MYL11 myosin light chain 11, Sus scrofa [ENSSSCP00000008328.2]

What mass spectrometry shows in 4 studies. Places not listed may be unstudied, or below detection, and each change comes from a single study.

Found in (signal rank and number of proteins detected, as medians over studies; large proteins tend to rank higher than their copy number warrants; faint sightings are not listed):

* longissimus dorsi muscle — #11 of 5100 (1 study)
* fermented sausage (Sus scrofa with Lactococcus lactis) — #7 of 1900 (1 study)
* lung — #3200 of 6100 (1 study)

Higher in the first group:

* 6 months vs 0 months old, large-body Lijiang pigs — longissimus dorsi muscle of large-body Lijiang pigs — 6.7-fold (n=3)
* 6 months vs 0 months old, small-body Lijiang pigs — longissimus dorsi muscle of small-body Lijiang pigs — 4.1-fold (n=3)

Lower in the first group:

* Duchenne muscular dystrophy model (DMD exon 52 deletion) vs wild type — skeletal muscle (tibialis cranialis) of 3.5-month-old pigs — 2.1-fold (n=3)